## Macaca fascicularis NUDT21, Cleavage and polyadenylation specificity factor subunit 5

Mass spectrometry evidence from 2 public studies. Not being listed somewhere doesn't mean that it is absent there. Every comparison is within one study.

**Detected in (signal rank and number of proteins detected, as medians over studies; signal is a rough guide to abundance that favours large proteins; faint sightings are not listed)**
• cerebral cortex: rank 2000 of 5300 (1 study)
• spinal cord: rank 2600 of 5200 (1 study)

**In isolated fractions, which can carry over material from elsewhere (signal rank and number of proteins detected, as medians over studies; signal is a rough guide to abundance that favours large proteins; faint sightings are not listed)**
• cerebral cortex, synaptosomes: rank 2300 of 7900 (1 study)